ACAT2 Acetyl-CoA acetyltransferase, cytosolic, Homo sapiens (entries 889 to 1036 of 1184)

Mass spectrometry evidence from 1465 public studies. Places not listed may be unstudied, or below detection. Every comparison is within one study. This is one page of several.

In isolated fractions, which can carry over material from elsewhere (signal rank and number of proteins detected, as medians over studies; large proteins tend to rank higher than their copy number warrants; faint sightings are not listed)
* NGP cells, plasma membrane: rank 690 of 5500 (1 study)
* myotubes, culture medium: rank 470 of 2500 (1 study)
* foreskin fibroblasts, cytoplasm: rank 730 of 5900 (1 study)
* MHCC97L cells, culture medium: rank 320 of 1100 (1 study)
* MDA-MB-231 cells, extracellular vesicles: rank 380 of 1500 (2 studies, 190 to 560)
* PLB-985 cells, extracellular vesicles: rank 370 of 1500 (1 study)
* PLB-985 cells, extracellular vesicles (Homo sapiens with Aspergillus fumigatus): rank 380 of 1500 (1 study)
* colorectal cancer organoids, culture medium: rank 590 of 3700 (1 study)
* H2228 cells, culture medium: rank 360 of 1300 (1 study)
* neuroblastoma xenograft, plasma membrane: rank 660 of 4400 (1 study)
* trophectoderm stem cells, extracellular vesicles: rank 470 of 2300 (1 study)
* RKO cells, culture medium: rank 470 of 2200 (1 study)
* lung cancer cell lines, culture medium: rank 670 of 4100 (1 study)
* MIA PaCa-2 cells, culture medium: rank 530 of 2600 (2 studies, 490 to 570)
* Caco-2 cells, extracellular vesicles: rank 440 of 1700 (1 study)
* angular gyrus, Sarkosyl-soluble fraction: rank 680 of 4000 (1 study)
* PANC-1 cells, culture medium: rank 570 of 2800 (1 study)
* kidney organoids, extracellular matrix: rank 640 of 3500 (1 study)
* HCT116 cells, culture medium: rank 520 of 2400 (1 study)
* hippocampus, lysis buffer extract: rank 710 of 4300 (1 study)
* iPSC-derived astrocytes, culture medium: rank 610 of 3100 (1 study)
* MOLM-14 cells, extracellular vesicles: rank 580 of 2800 (1 study)
* engineered vascular tissue, soluble extract: rank 980 of 8100 (1 study)
* MHCCLM3 cells, extracellular vesicles: rank 420 of 1500 (1 study)
* HNSCC cell lines, culture medium: rank 610 of 3000 (1 study)
* liver, RIPA-soluble fraction: rank 530 of 2200 (1 study)
* MHCC97L cells, extracellular vesicles: rank 430 of 1500 (1 study)
* HCT116 cells, cytoplasm: rank 620 of 3000 (2 studies, 440 to 790)
* 16HBE14o- cells, microvesicles (Homo sapiens with Mycobacteroides abscessus): rank 770 of 4500 (1 study)
* AMO-1 cells, cell surface: rank 540 of 2200 (1 study)
* retina, lysis buffer extract: rank 760 of 4400 (1 study)
* SW480 cells, culture medium: rank 700 of 3700 (2 studies, 400 to 1000)
* urine, extracellular vesicles: rank 480 of 1700 (1 study)
* Huh7 cells, cytoplasm: rank 880 of 5700 (1 study)
* pancreatic cancer cell lines, culture medium: rank 630 of 2900 (2 studies, 510 to 760)
* BLaER1 cells, chromatin: rank 810 of 4800 (1 study)
* spinal cord, synaptoneurosomes: rank 870 of 5500 (1 study)
* HS-5 cells, culture medium: rank 520 of 1900 (1 study)
* LS1034 cells, culture medium: rank 890 of 5700 (1 study)
* JEG-3 cells, extracellular vesicles (Homo sapiens with Zika virus): rank 490 of 1600 (1 study)
* SiHa cells, cytoplasm: rank 570 of 2200 (1 study)
* COLO 205 cells, culture medium: rank 580 of 2200 (1 study)
* liver, low-speed pellet: rank 750 of 3600 (1 study)
* HEK293F cells, nucleus: rank 930 of 5100 (1 study)
* HT-29 cells, extracellular vesicles: rank 620 of 2300 (1 study)
* white matter, extracellular vesicles: rank 770 of 3500 (1 study)
* MCF7 cells, extracellular vesicles: rank 690 of 2600 (1 study)
* BxPC-3 cells, culture medium: rank 680 of 2600 (1 study)
* MEG-01 cells, secretome: rank 660 of 2300 (1 study)
* HBEC34-KT cells, culture medium: rank 980 of 5000 (1 study)
* LAPC-4 cells, extracellular vesicles: rank 1100 of 5600 (1 study)
* SK-N-BE(2)-C cells, plasma membrane: rank 990 of 4900 (1 study)
* brain, sarkosyl-insoluble fraction: rank 710 of 2500 (1 study)
* HCT116 cells, nucleus: rank 980 of 4700 (1 study)
* HEK293T cells, FUS droplets: rank 710 of 2400 (1 study)
* liver, microsomes: rank 910 of 3800 (1 study)
* HEK293 cells, nucleoplasm: rank 940 of 4000 (1 study)
* fetal cortex cerebroids, soluble ECM fraction: rank 790 of 2800 (1 study)
* fetal cortex cerebroids, insoluble extracellular matrix fraction: rank 750 of 2500 (1 study)
* colorectal cancer cell lines, culture medium: rank 980 of 4100 (1 study)
* hippocampus, RIPA buffer extract: rank 1000 of 4200 (1 study)
* angular gyrus, sarkosyl-insoluble fraction: rank 1400 of 7500 (1 study)
* H1299 cells, nuclear inclusions: rank 980 of 3300 (1 study)
* LNCaP cells, extracellular vesicles: rank 1100 of 3800 (1 study)
* virions (Zaire ebolavirus with Homo sapiens): rank 990 of 3300 (1 study)
* retinal pigment epithelium, mitochondria-enriched fraction: rank 1100 of 4100 (1 study)
* cancer-associated fibroblasts, culture medium: rank 1100 of 4100 (1 study)
* 16HBE14o- cells, microvesicles: rank 1100 of 3800 (1 study)
* retina, RIPA buffer extract: rank 1200 of 4600 (1 study)
* bronchial epithelial cells, mucus: rank 1200 of 4000 (1 study)
* HEK293T cells, microsomes: rank 1600 of 5600 (1 study)
* engineered vascular tissue, ECM-enriched extract (guanidine): rank 2100 of 7800 (1 study)

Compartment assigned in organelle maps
* cytosol: U2OS cells, Flp-In 293 cells, HEK293 cells, SGBS adipocytes, SGBS preadipocytes, iNeurons, HaCaT cells, iPSC-CMs, CFBE41o- cells, A549 cells

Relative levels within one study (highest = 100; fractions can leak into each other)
* haematopoietic and lymphoid cancer cell lines 100, soft tissue cancer cell lines 61, prostate cancer cell lines 56, bone cancer cell lines 56, down to upper aerodigestive tract cancer cell lines 22
* HCC70 cells 100, HCC1187 cells 81, BT-549 cells 77, HCC1569 cells 76, down to LCC2 cells 48
* cortical neurons 100, neural progenitor cells 83, induced pluripotent stem cells 23
* hepatocytes 100, liver sinusoidal endothelial cells 32, hepatic stellate cells 9, Kupffer cells 5
* embryoid bodies 100, induced pluripotent stem cells 83, foreskin fibroblasts 29
* induced pluripotent stem cells 100, HT-29 cells 79, RKO cells 28
* MOLM-13 cells 100, RS4;11 cells 83, HEL92.1.7 cells 82, SET-2 cells 81, down to HL-60 cells 18
* SK-MEL-1 cells 100, SH-4 cells 73, SK-MEL-3 cells 69, G-361 cells 60, down to A375 cells 26
* COR-L24 cells 100, TT cells 12, SU.86.86 cells 6, KYSE-270 cells 5
* dorsal subventricular zone 100, cerebral cortex 59, subplate 58, striatum 54, down to medial ganglionic eminence 36
* HFE cells 100, NUGC cells 71, MKN cells 47
* induced pluripotent stem cells 100, iPSC-derived endothelial cells 44, HUVEC 25
* Jurkat cells 100, HEK293T cells 32, CAL-33 cells 30, SK-N-AS cells 24
* HEK293T cells 100, RPE1 cells 94, U2OS cells 78, HCT116 cells 44
* Huh7 cells 100, Hep3B cells 60, PLC/PRF/5 cells 54, HepG2 cells 45, down to SNU-387 cells 13
* Jurkat cells 100, K562 cells 64, NCI-H2030 cells 61, SK-MEL-2 cells 42, down to LPS141 cells 28
* HPAC cells 100, Panc 10.05 cells 94, PANC-1 cells 50, MIA PaCa-2 cells 50, down to AsPC-1 cells 16
* NBL-S cells 100, SH-SY5Y cells 74, NLF cells 47
* GIN8 cells membranes 100, GIN28 cells membranes 85, astrocytes membranes 67, GIN31 cells membranes 36
* PANC-1 cells 100, PANC-1 and stellate cell co-culture 81, pancreatic stellate cells 4
* PANC-1 cells 100, PANC-1 and stellate cell co-culture 89, pancreatic stellate cells 18
* CaOV3 cells 100, JHOC-5 cells 67, SK-OV-3 cells 52, KURAMOCHI cells 48, down to OVSAHO cells 14
* fractions of neural stem cells: cytosol 100, whole 96, nucleus 23
* NOMO-1 cells 100, K562 cells 79, MOLM-16 cells 40
* fractions of MDA-MB-231 cells: large extracellular vesicles 100, blebbisomes 34, motile vesicles 25, small extracellular vesicles 22

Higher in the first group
* actinomycin D + nutlin-3a vs untreated, in human A549 lung carcinoma cells (lysate): 4.7× (n=3)
* adrenocortical tumour vs normal adrenal tissue, in adrenal gland tissue from children: 3× (n=32)
* EBV infection (4 days) vs uninfected, in primary B cells isolated from human peripheral blood and cultured: 1.8× (n=3)
* EBV infection (7 days) vs uninfected, in primary B cells isolated from human peripheral blood and cultured: 1.9× (n=3)
* EBV infection (14 days) vs uninfected, in primary B cells isolated from human peripheral blood and cultured: 1.8× (n=3)
* EBV infection (28 days) vs uninfected, in primary B cells isolated from human peripheral blood and cultured: 1.4× (n=3)
* adipogenic differentiation (14 days) vs undifferentiated, in human bone marrow-derived mesenchymal stromal cells expanded in culture: 3.3× (n=5)
* active MSC-EV preparations vs platelet lysate EV control, in extracellular vesicles from conditioned medium of human bone marrow mesenchymal stromal cells vs extracellular vesicles prepared from unconditioned platelet lysate-supplemented culture medium: 1.7× (n=3)
* SARS-CoV-2 infection (24 h) vs mock, in human Calu-3 cells: 2.1× (n=3)
* development group (neonates and infants) vs children and adults, in brain microvessels isolated from post-mortem human cortex: 2.9× (n=10)
* day 43 vs day 0 of differentiation, in human cerebral organoids derived from stem cells: 1.4× (n=4)
* 1 µM Compound X (18 h) vs DMSO vehicle, in primary human intrahepatic cholangiocytes grown in culture: 1.7× (n=3)
* 3 µM Compound X (18 h) vs DMSO vehicle, in primary human intrahepatic cholangiocytes grown in culture: 1.8× (n=3)
* 96 h after BCR stimulation vs before stimulation, in primary chronic lymphocytic leukemia B cells from peripheral blood of patients, cultured ex vivo: 2.4× (n=6)
* differentiated cells vs stem cells, in differentiated epithelial cells of human colon organoids grown in vitro vs stem cells of human colon organoids grown in vitro: 1.9× (n=3)
* 1% O2 vs 20% O2 for 7 days, in primary human coronary artery endothelial cells cultured for 7 days: 4.3× (n=5)
* cortical organoids (IDMA medium) vs undifferentiated iPSCs, in 10-week cortical organoids differentiated from human induced pluripotent stem cells vs human induced pluripotent stem cells (UCLiOO017-A-1 line): 2.6× (n=3)
* Plasmax vs EMEM culture medium, in human CRL-1620 brain cancer cells: 2.5× (n=3)
* leader vs follower subpopulation, in conditioned medium of human H1299 leader subpopulation cells vs conditioned medium of human H1299 follower subpopulation cells: 2.4× (n=4)
* conversion into adipocyte-like cells vs non-converted fibroblasts, in normal human dermal fibroblasts cultured in vitro: 2.4× (n=6)
* rosiglitazone vs solvent control, in adipocytes differentiated in culture from stromal vascular fraction cells of human subcutaneous adipose tissue: 7.5× (n=7)
* neoplastic parenchyma vs histologically healthy acinar parenchyma, in microdissected parenchymal regions of pancreas from pancreatic ductal adenocarcinoma patients: 2.3× (n=9)
* high-irradiance red light vs dark control, in human HaCaT keratinocytes: quantified only in red light (n=4)
* chloroquine vs untreated, in human Hap1 cells: 1.4× (n=2)
* chloroquine vs untreated, both DDI2 knockout, in human Hap1 cells: 1.8× (n=2)
* BRG1 knockout after 8 months vs early time point, in human HCT116 colorectal cancer cells: 1.4× (n=2)
* CSC-enriched spheroids in serum-free 3D culture vs adherent parental cells in serum-containing medium, in human HCT116 colorectal cancer cells: 6.3× (n=3)
* TSPAN2 overexpression vs CD63 overexpression, in extracellular vesicles from human HEK-293T cells: 1.6× (n=3)
* serum starvation (0.01% FBS, 1 day) vs complete medium, in proliferative early-passage human IMR90 lung fibroblasts: 4.8× (n=3)
* iPSC 201B7 vs parental dermal fibroblasts, in human induced pluripotent stem cells 201B7 vs human dermal fibroblasts HDF1388 in culture: 5.1× (n=3)
* lesional vs non-lesional skin of psoriasis patients, in laser-microdissected inner epidermis (excluding stratum corneum) of human skin biopsies: 1.6× (n=8)
* day 21 of neuronal differentiation vs undifferentiated iPSCs, in human KOLF2.1J iPSCs differentiated into neurons in culture: 1.5× (n=5)
* ATP6V1E1 knockdown vs non-targeting control, in lysosomes isolated by Lyso-IP from human K562 CRISPRi cells (total lysosomal extract): 4.8× (n=3)
* day 34 vs day 22 of differentiation, in kidney organoids differentiated from human induced pluripotent stem cells: 1.9× (n=3)
* hepatocellular carcinoma vs intrahepatic cholangiocarcinoma on normal liver, in fresh-frozen tumour tissue from patients with liver or bile duct cancers: 7× (n=6)
* day 15 of differentiation vs day 0, wild type, in human LUHMES cells differentiated towards neurons in culture: 2.6× (n=3)
* large cell neuroendocrine carcinoma vs adenocarcinoma, in early-stage non-small cell lung cancer tumours: 1.4× (n=10)
* M1 macrophages vs monocytes, in monocyte-derived myeloid cells from healthy human blood donors vs monocytes from healthy human blood donors: 2× (n=3)
* M2 macrophages vs monocytes, in monocyte-derived myeloid cells from healthy human blood donors vs monocytes from healthy human blood donors: 2.7× (n=3)
* long-term estrogen-deprived (LTED) vs parental, both serum-starved and unstimulated, in human MCF7 breast cancer cells: 1.7× (n=3)
* long-term estrogen-deprived (LTED) cells in their own estrogen-free medium vs parental cells in normal medium, in human MCF7 breast cancer cells: 1.8× (n=3)
* long-term estrogen deprivation vs parental regular medium, in human MCF7 breast cancer cells: 1.9× (n=3)
* palbociclib (7 days) vs DMSO, in serum-containing medium, in human MDA-MB-231 breast cancer cells: 1.5× (n=2)
* formalin-fixed paraffin-embedded vs fresh frozen preservation, in WHO grade I meningioma tumour tissue from patients: 1.6× (n=8)
* differentiation time point 10 vs time point 1, in human iPSC-derived patterned motor neurons: 2.1× (n=2)
* doxycycline-induced CDS2 knockout vs DMSO vehicle, in human MP41 uveal melanoma cells expressing Cas9 with a doxycycline-inducible CDS2 sgRNA: 1.7× (n=3)
* POEA (24 h) vs water, in human MUTZ-3-derived dendritic-like cells: 4× (n=3)
* IGF1 supplementation vs none, day 5 of differentiation, in primary human myotubes differentiated in culture from skeletal muscle myoblasts in serum-free medium: 1.9× (n=4)
* IGF1 supplementation vs none, day 7 of differentiation, in primary human myotubes differentiated in culture from skeletal muscle myoblasts in serum-free medium: 1.6× (n=4)